== NACHT domain-containing protein (si:ch211-214b16.4), Danio rerio [ENSDARP00000113322] ==

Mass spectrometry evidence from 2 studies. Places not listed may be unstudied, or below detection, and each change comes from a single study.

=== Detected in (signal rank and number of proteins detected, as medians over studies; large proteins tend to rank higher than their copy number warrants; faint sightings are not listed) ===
• atrium	no. 2500 of 5300 (1 study)
• ventricle	no. 2700 of 5000 (1 study)
• larval trunk	no. 3300 of 5700 (1 study)